## Atrn, Attractin in Rattus norvegicus

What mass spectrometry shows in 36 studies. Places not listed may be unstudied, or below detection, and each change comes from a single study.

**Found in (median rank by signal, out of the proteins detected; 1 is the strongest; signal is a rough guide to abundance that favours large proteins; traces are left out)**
- cerebrospinal fluid: rank 160 of 730 (2 studies, 87 to 220)
- blood plasma: rank 100 of 230 (3 studies, 93 to 140)
- bronchoalveolar lavage fluid: rank 410 of 1100 (1 study)
- urine: rank 660 of 1900 (1 study)
- oligodendrocyte precursor cells: rank 1100 of 3400 (1 study)
- hippocampus: rank 2500 of 6800 (4 studies, 1600 to 3200)
- lateral septum: rank 1900 of 3800 (1 study)
- spinal cord: rank 2400 of 5500 (4 studies, 2000 to 4200)
- frontal cortex: rank 2800 of 6700 (1 study)
- INS-1E cells: rank 3400 of 10000 (1 study)
- liver: rank 2500 of 3900 (4 studies, 1800 to 4200)
- heart: rank 3200 of 6400 (3 studies, 3000 to 3700)
- PC12 cells: rank 2700 of 3900 (1 study)
- medial amygdala: rank 2900 of 4500 (1 study)
- right ventricle: rank 3500 of 5300 (1 study)
- trigeminal ganglion: rank 3300 of 4800 (1 study)
- right atrium: rank 3800 of 5700 (1 study)
- left atrium: rank 3800 of 5600 (1 study)
- neurointermediate lobe of pituitary: rank 4600 of 7300 (2 studies, 4400 to 4800)

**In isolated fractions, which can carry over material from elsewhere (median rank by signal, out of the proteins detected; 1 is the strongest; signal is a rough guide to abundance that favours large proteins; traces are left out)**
- cortical neurons, cell surface: rank 180 of 830 (1 study)
- L6 myoblasts, membranes: rank 990 of 6200 (1 study)
- liver, microsomes: rank 1500 of 5400 (1 study)
- INS-1E cells, membranes: rank 2300 of 9300 (1 study)

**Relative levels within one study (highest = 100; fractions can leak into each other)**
- fractions of INS-1E cells: membranes 100, whole 66, nucleus 41

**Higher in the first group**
- doxorubicin vs saline [hearts of young Sprague-Dawley rats, males and females pooled]: 1.6x (n=6)
- 3 h after oleic acid vs before treatment [lung tissue of rats]: 2.8x (n=3)
- 6 h after oleic acid vs before treatment [lung tissue of rats]: 2.4x (n=3)
- 24 h after oleic acid vs before treatment [lung tissue of rats]: 1.8x (n=3)
- VAMP7 knockout vs wild type [secreted proteins in the culture medium of rat PC12 cells]: 3.8x (n=3)

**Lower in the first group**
- thapsigargin 200 nM (16 h) vs untreated [rat INS-1E insulinoma cells]: 2.4x (n=2)
- thapsigargin 200 nM (24 h) vs untreated [rat INS-1E insulinoma cells]: 2.6x (n=2)
- 7-day myotubes vs undifferentiated myoblasts [membrane-enriched fraction of rat L6 myoblast cell line differentiated into myotubes]: 1.5x (n=3)

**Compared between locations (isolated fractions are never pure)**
- nucleus vs total lysate [Rattus norvegicus INS-1E cells]: 1.7x lower (n=3)